## PA3967 – Globin domain-containing protein, Pseudomonas aeruginosa

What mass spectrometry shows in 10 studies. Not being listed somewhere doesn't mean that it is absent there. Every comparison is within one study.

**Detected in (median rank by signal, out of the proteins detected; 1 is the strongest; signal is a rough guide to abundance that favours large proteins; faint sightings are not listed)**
cultured cells (Pseudomonas aeruginosa with Pseudomonas phage phiKZ) [no. 1000 of 3300 (1 study)]
cultured cells [no. 1200 of 2800 (7 studies, 590 to 2500)]
intracellular in epithelial cells (Pseudomonas aeruginosa with Homo sapiens) [no. 1600 of 4200 (1 study)]
cultured cells (Pseudomonas aeruginosa with Pseudomonas phage WCHPA-P1) [no. 1500 of 3400 (1 study)]

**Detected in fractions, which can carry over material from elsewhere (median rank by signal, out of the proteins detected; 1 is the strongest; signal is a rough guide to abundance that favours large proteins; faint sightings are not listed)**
cultured cells, soluble fraction [no. 440 of 2200 (1 study)]

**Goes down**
carbenicillin (4 h) vs untreated 4 h control — Pseudomonas aeruginosa clinical isolate LESB58 grown in cation-adjusted Mueller-Hinton broth — 1.9x (n=4)
oxaborole-resistant mutant 5 vs wild type — Pseudomonas aeruginosa cultured in LB medium to early stationary phase — 1.6x (n=4)

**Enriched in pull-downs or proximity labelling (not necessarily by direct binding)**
heme probe IW02 vs DMSO — probe-labelled, biotin-enriched proteins from Pseudomonas aeruginosa PAO1 cells — 2.2x (n=4)